# RNA-binding protein, putative (PF3D7_0416000) in Plasmodium falciparum

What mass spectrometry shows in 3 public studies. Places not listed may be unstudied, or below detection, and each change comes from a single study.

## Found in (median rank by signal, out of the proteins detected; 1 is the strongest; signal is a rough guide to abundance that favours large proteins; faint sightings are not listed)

gametocytes | rank 960 of 4300 (1 study)
cultured cells | rank 2200 of 3900 (2 studies, 1900 to 2400)
asexual blood stage (Plasmodium falciparum with Homo sapiens) | rank 3600 of 5900 (1 study)

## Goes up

GID2 knockout vs wild type [Plasmodium falciparum parasites in cultured human red blood cells, whole cell lysate]: 1.8x (n=5)